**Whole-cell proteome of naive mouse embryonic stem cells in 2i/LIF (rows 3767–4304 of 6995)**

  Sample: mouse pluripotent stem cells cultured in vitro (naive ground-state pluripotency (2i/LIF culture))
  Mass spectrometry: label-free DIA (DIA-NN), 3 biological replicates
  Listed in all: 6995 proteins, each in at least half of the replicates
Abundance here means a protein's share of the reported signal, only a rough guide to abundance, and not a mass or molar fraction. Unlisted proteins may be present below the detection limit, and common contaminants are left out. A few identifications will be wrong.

| symbol | abundance (ppm) |
| --- | --- |
| Xpc | 19 |
| Zdhhc13 | 19 |
| Relch | 19 |
| Cdk13 | 19 |
| Abr | 19 |
| Zc3h10 | 19 |
| Acox3 | 19 |
| Cc2d1a | 19 |
| Mrgbp | 19 |
| Cwc25 | 19 |
| Ctu2 | 19 |
| Aamp | 19 |
| Odf2 | 19 |
| Smarcal1 | 19 |
| Atp11c | 19 |
| Ntmt1 | 19 |
| Ddias | 19 |
| Coasy | 19 |
| Tubgcp2 | 19 |
| Nt5c2 | 19 |
| Nenf | 19 |
| Zfp292 | 19 |
| Galk2 | 19 |
| Prpf39 | 19 |
| Tulp3 | 19 |
| Mnd1 | 19 |
| Slc16a1 | 19 |
| Washc5 | 19 |
| Hjurp | 19 |
| S100pbp | 19 |
| Nsmce4a | 19 |
| Polr3k | 19 |
| Tubgcp3 | 19 |
| Etfdh | 19 |
| Nes | 19 |
| Kdm5a | 19 |
| Men1 | 19 |
| Aga | 19 |
| Ifitm1 | 19 |
| Arb2a | 19 |
| Arid2 | 19 |
| Neil2 | 19 |
| Xrcc4 | 19 |
| Stx3 | 19 |
| Kdm4c | 19 |
| Exoc5 | 18 |
| Tor1aip2 | 18 |
| Hgh1 | 18 |
| Znhit3 | 18 |
| Pwwp3a | 18 |
| Enpp3 | 18 |
| Comt | 18 |
| Znf281 | 18 |
| Ccdc174 | 18 |
| Usp31 | 18 |
| Stard5 | 18 |
| Soat1 | 18 |
| Nol12 | 18 |
| Bst2 | 18 |
| Casp7 | 18 |
| Commd3 | 18 |
| Rps6kb1 | 18 |
| Htatip2 | 18 |
| Clgn | 18 |
| Pygm | 18 |
| Myo10 | 18 |
| Ampd2 | 18 |
| Mme | 18 |
| Fndc3a | 18 |
| Chlsn | 18 |
| Snx4 | 18 |
| Rock2 | 18 |
| Adam10 | 18 |
| Rabgef1 | 18 |
| Nfs1 | 18 |
| Taco1 | 18 |
| Gtf2h1 | 18 |
| Cfap36 | 18 |
| Zscan21 | 18 |
| Amph | 18 |
| 2410004B18Rik | 18 |
| Ybx3 | 18 |
| Adat1 | 18 |
| Wdr89 | 18 |
| Brd8 | 18 |
| Ncor1 | 18 |
| Ttf1 | 18 |
| Mipep | 18 |
| Tom1l1 | 18 |
| Os9 | 18 |
| Grk2 | 18 |
| Znf326 | 18 |
| Taok2 | 18 |
| Wdr7 | 18 |
| Rmdn3 | 18 |
| Ranbp10 | 18 |
| Plp2 | 18 |
| Cask | 18 |
| Taf6 | 18 |
| Lrrc34 | 18 |
| Ak3 | 18 |
| Crot | 18 |
| Tmtc3 | 18 |
| Prcc | 18 |
| Birc5 | 18 |
| Zfp36l1 | 18 |
| Brk1 | 18 |
| Alg2 | 18 |
| Nme7 | 18 |
| Dag1 | 18 |
| Ints8 | 18 |
| Lemd3 | 18 |
| Ccdc22 | 18 |
| Q922M7 | 18 |
| Lrrfip2 | 18 |
| Ogfod1 | 18 |
| Nck1 | 18 |
| Map1a | 18 |
| Prkab1 | 18 |
| Rmi1 | 18 |
| Kdm5c | 18 |
| Polr3d | 18 |
| Tcf7l1 | 18 |
| Rnpc3 | 18 |
| Helz | 18 |
| Pelo | 18 |
| Arhgap21 | 18 |
| Ftsj1 | 18 |
| Pik3r4 | 18 |
| Pphln1 | 18 |
| Coro7 | 18 |
| Ddx55 | 18 |
| Samd1 | 18 |
| R3hdm1 | 18 |
| Arhgap35 | 18 |
| Mecp2 | 18 |
| Fn3krp | 18 |
| Nudt3 | 18 |
| Tdrd3 | 18 |
| Lama1 | 18 |
| Add3 | 18 |
| Mia2 | 18 |
| Plod2 | 18 |
| Peg3 | 18 |
| Haus4 | 17 |
| Ube2q1 | 17 |
| Tmed5 | 17 |
| Znf263 | 17 |
| Mastl | 17 |
| Uxt | 17 |
| S100a10 | 17 |
| Smarcd3 | 17 |
| Iqcb1 | 17 |
| Ptpn12 | 17 |
| Spast | 17 |
| Tagln3 | 17 |
| Eng | 17 |
| Fryl | 17 |
| Fancd2 | 17 |
| Tbc1d10b | 17 |
| Ttc13 | 17 |
| Cers2 | 17 |
| Arl14ep | 17 |
| Med14 | 17 |
| Slc27a3 | 17 |
| Gpx2 | 17 |
| Wac | 17 |
| Wdr4 | 17 |
| Ttbk2 | 17 |
| Clptm1 | 17 |
| Ldlrap1 | 17 |
| Taf4 | 17 |
| Tyw1 | 17 |
| Ephx1 | 17 |
| Stt3a | 17 |
| Mideas | 17 |
| Bloc1s2 | 17 |
| Tmed2 | 17 |
| Rock1 | 17 |
| Rbck1 | 17 |
| Acyp2 | 17 |
| Zc3h7b | 17 |
| Usp16 | 17 |
| F11r | 17 |
| Arid4b | 17 |
| Snx16 | 17 |
| Nf2 | 17 |
| Gltp | 17 |
| Epn2 | 17 |
| Arih2 | 17 |
| Meaf6 | 17 |
| Ppp2r5e | 17 |
| Ap3m2 | 17 |
| Dock7 | 17 |
| Nt5c3b | 17 |
| Znf330 | 17 |
| Slc27a4 | 17 |
| Haus1 | 17 |
| Med19 | 17 |
| Pcyox1 | 17 |
| Uqcc6 | 17 |
| Eri3 | 17 |
| Fis1 | 17 |
| Klf3 | 17 |
| Bsdc1 | 17 |
| Vwa8 | 17 |
| Msmo1 | 17 |
| Prdm2 | 17 |
| Jam2 | 17 |
| Gpd1l | 17 |
| Ak6 | 17 |
| Zfp809 | 17 |
| Cnn2 | 17 |
| Camsap1 | 17 |
| Recql | 17 |
| Phrf1 | 17 |
| Lama5 | 17 |
| Ess2 | 17 |
| Purb | 17 |
| Cep72 | 17 |
| Msh3 | 17 |
| Stk4 | 17 |
| Dhx33 | 17 |
| Arrb2 | 17 |
| Rsrc1 | 17 |
| Nt5c | 17 |
| Mccc2 | 17 |
| Fanci | 17 |
| Pcif1 | 17 |
| Tent4b | 17 |
| Tmem192 | 17 |
| Tcf20 | 17 |
| Serpinb6c | 17 |
| Pdlim7 | 17 |
| Tyw5 | 17 |
| Tm9sf4 | 17 |
| Mark2 | 17 |
| Dnajc15 | 17 |
| Fbxo2 | 17 |
| Smn1 | 17 |
| Eif1a | 17 |
| Tep1 | 17 |
| Wdr44 | 17 |
| Ric8a | 17 |
| Isca1 | 17 |
| Mbtd1 | 17 |
| Cdc20 | 17 |
| Dtd2 | 17 |
| Mapkapk3 | 17 |
| Srebf2 | 17 |
| Mon2 | 16 |
| Spart | 16 |
| Pibf1 | 16 |
| Ss18 | 16 |
| Osbp | 16 |
| Toe1 | 16 |
| Lmf1 | 16 |
| Brca2 | 16 |
| Gpr107 | 16 |
| Espl1 | 16 |
| Acss1 | 16 |
| Rpap1 | 16 |
| Tnxb | 16 |
| Tfb1m | 16 |
| Trim6 | 16 |
| Eapp | 16 |
| Dnd1 | 16 |
| Mtmr12 | 16 |
| Gstt2 | 16 |
| Hdac6 | 16 |
| Chtf8 | 16 |
| Riok2 | 16 |
| Bub1 | 16 |
| Grtp1 | 16 |
| Anapc5 | 16 |
| Zfp512b | 16 |
| Med23 | 16 |
| Syne2 | 16 |
| Nfxl1 | 16 |
| Ing4 | 16 |
| Dcun1d5 | 16 |
| Abhd12 | 16 |
| Lman2l | 16 |
| Nsun6 | 16 |
| Necap2 | 16 |
| Maged2 | 16 |
| Rsrc2 | 16 |
| Fastkd2 | 16 |
| Eef2k | 16 |
| Mtcl1 | 16 |
| Npat | 16 |
| Znf296 | 16 |
| Stx4 | 16 |
| Abhd11 | 16 |
| Gtf3c3 | 16 |
| Pimreg | 16 |
| Ccnt2 | 16 |
| Cetn2 | 16 |
| Ctps2 | 16 |
| Ccdc97 | 16 |
| Nepro | 16 |
| Wdr62 | 16 |
| Gmppa | 16 |
| Ciz1 | 16 |
| Alkbh5 | 16 |
| Lamtor5 | 16 |
| Mtbp | 16 |
| Ppp1r18 | 16 |
| Ralgapb | 16 |
| Scyl1 | 16 |
| Vkorc1l1 | 16 |
| Commd5 | 16 |
| Ehhadh | 16 |
| Reep3 | 16 |
| Mrps24 | 16 |
| Dnaaf2 | 16 |
| Abcb7 | 16 |
| Abhd10 | 16 |
| Prr12 | 16 |
| Strn | 16 |
| Exoc8 | 16 |
| Map2k7 | 16 |
| Tfap2c | 16 |
| Atf1 | 16 |
| Bap1 | 16 |
| Rfk | 16 |
| Snupn | 16 |
| Smg6 | 16 |
| Osbpl1a | 16 |
| R3hcc1 | 16 |
| Jade3 | 16 |
| Med7 | 16 |
| Smtnl2 | 16 |
| Brd9 | 16 |
| Fam83h | 16 |
| Ncoa3 | 16 |
| Tefm | 16 |
| Prkag1 | 16 |
| Slain2 | 16 |
| Fkbpl | 16 |
| Oxr1 | 16 |
| Q80X32 | 16 |
| Nme4 | 16 |
| Eif2ak3 | 16 |
| Tmem115 | 16 |
| Vps37c | 16 |
| Zfp532 | 16 |
| Med10 | 16 |
| Acot2 | 16 |
| Cnbp | 16 |
| Gale | 16 |
| Slmap | 16 |
| Dock6 | 16 |
| Crebbp | 16 |
| Terf2 | 16 |
| 1110059E24Rik | 16 |
| Eloa | 16 |
| Guf1 | 16 |
| Ethe1 | 16 |
| Fpgs | 16 |
| Fhl3 | 16 |
| Arid3a | 16 |
| Tbrg1 | 16 |
| Pcbp3 | 16 |
| Tatdn3 | 16 |
| Nedd4l | 16 |
| Chmp1b1 | 16 |
| Skt | 15 |
| Mettl13 | 15 |
| Parp14 | 15 |
| Acap1 | 15 |
| Qser1 | 15 |
| Znf830 | 15 |
| Sec14l1 | 15 |
| Me1 | 15 |
| Ndufaf8 | 15 |
| Emc4 | 15 |
| Mtco2 | 15 |
| Uros | 15 |
| Nubpl | 15 |
| Acbd6 | 15 |
| Gpatch1 | 15 |
| Hscb | 15 |
| Yif1b | 15 |
| Cbfb | 15 |
| Tuba3a | 15 |
| Dus2 | 15 |
| Ric8b | 15 |
| Fam193a | 15 |
| Vps53 | 15 |
| Cdc42se2 | 15 |
| Grm8 | 15 |
| Kifbp | 15 |
| Utp25 | 15 |
| Zmat3 | 15 |
| Parl | 15 |
| Vps45 | 15 |
| Ina | 15 |
| Sdhd | 15 |
| Zfp960 | 15 |
| Mvk | 15 |
| Marchf5 | 15 |
| Lars2 | 15 |
| Kansl3 | 15 |
| Hmgxb4 | 15 |
| Dgcr8 | 15 |
| Ezh1 | 15 |
| Rbis | 15 |
| Nudt2 | 15 |
| Vps16 | 15 |
| Esyt2 | 15 |
| Atp2a3 | 15 |
| Smg9 | 15 |
| Chmp1a | 15 |
| Znf219 | 15 |
| RO60 | 15 |
| Hikeshi | 15 |
| Dhx16 | 15 |
| Sgo1 | 15 |
| Pcgf6 | 15 |
| Arid4a | 15 |
| Mybl2 | 15 |
| Tnrc6a | 15 |
| Med24 | 15 |
| Coa5 | 15 |
| Rpusd4 | 15 |
| Rbsn | 15 |
| Flot1 | 15 |
| Pkp2 | 15 |
| Riox1 | 15 |
| Ddb2 | 15 |
| 4930430F08Rik | 15 |
| Slf2 | 15 |
| Vrk2 | 15 |
| Smap1 | 15 |
| Yju2b | 15 |
| Rab5b | 15 |
| Mob2 | 15 |
| Coq3 | 15 |
| Zswim1 | 15 |
| Taf5l | 15 |
| Rtn4ip1 | 15 |
| Pnpla6 | 15 |
| Nfkb1 | 15 |
| Ehmt2 | 15 |
| Pagr1a | 15 |
| Sars2 | 15 |
| Dus1l | 15 |
| Cebpzos | 15 |
| Abraxas1 | 15 |
| Scarb2 | 15 |
| Dnajc5 | 15 |
| Spp1 | 15 |
| Smg5 | 15 |
| Elf2 | 15 |
| Csnk1g3 | 15 |
| Cdt1 | 15 |
| Gm14419 | 15 |
| Eef2kmt | 15 |
| Sipa1l2 | 15 |
| Mkln1 | 15 |
| Cpne1 | 15 |
| Smad1 | 15 |
| Bag4 | 15 |
| Klf2 | 15 |
| Znf346 | 15 |
| Bud23 | 15 |
| Sra1 | 15 |
| Gemin6 | 15 |
| Tlk1 | 15 |
| Zfp280b | 15 |
| Kifc5b | 15 |
| Afg1l | 15 |
| Memo1 | 15 |
| Ubr1 | 15 |
| Serpinb9b | 15 |
| Ecsit | 15 |
| Gtf3c2 | 15 |
| Khdc4 | 14 |
| Nrbp1 | 14 |
| Ska2 | 14 |
| Rsbn1l | 14 |
| Hus1 | 14 |
| Ppp2r2d | 14 |
| Epha5 | 14 |
| Knl1 | 14 |
| Chmp6 | 14 |
| Ndufaf4 | 14 |
| Htra2 | 14 |
| Brd7 | 14 |
| Akr1c6 | 14 |
| Pfn2 | 14 |
| Dab2ip | 14 |
| Spdl1 | 14 |
| Sh3bp4 | 14 |
| Tcf3 | 14 |
| Rad54l | 14 |
| Hax1 | 14 |
| Taf1d | 14 |
| Palm | 14 |
| Zgpat | 14 |
| Fhip2a | 14 |
| Jmjd6 | 14 |
| Uqcr10 | 14 |
| 2700097O09Rik | 14 |
| Sin3b | 14 |
| Shroom2 | 14 |
| Zcchc10 | 14 |
| Gfpt1 | 14 |
| Wdfy1 | 14 |
| Elof1 | 14 |
| Tgm2 | 14 |
| Gatd1 | 14 |
| Irf3 | 14 |
| Spen | 14 |
| Rap1gds1 | 14 |
| Pip4k2c | 14 |
| Washc3 | 14 |
| Nradd | 14 |
| Tsen54 | 14 |
| Focad | 14 |
| Mindy3 | 14 |
| Prkcd | 14 |
| Sugp2 | 14 |
| Ice2 | 14 |
| Phactr4 | 14 |
| Knstrn | 14 |
| Cog1 | 14 |
| Ttc33 | 14 |
| Ttc3 | 14 |
| Cog7 | 14 |
| Aar2 | 14 |
| Grk6 | 14 |
| Custos | 14 |
| Oplah | 14 |
| Gprasp1 | 14 |
| Pigs | 14 |
| Tbk1 | 14 |